Macaca fascicularis ATCAY Caytaxin

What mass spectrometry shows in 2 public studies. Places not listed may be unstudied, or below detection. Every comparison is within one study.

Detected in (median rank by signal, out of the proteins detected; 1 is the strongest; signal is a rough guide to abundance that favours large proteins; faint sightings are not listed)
- cerebral cortex — #2300 of 5300 (1 study)
- spinal cord — #3300 of 5200 (1 study)

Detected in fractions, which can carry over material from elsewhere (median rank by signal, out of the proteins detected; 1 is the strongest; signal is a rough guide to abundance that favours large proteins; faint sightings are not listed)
- cerebral cortex, synaptosomes — #1900 of 7900 (1 study)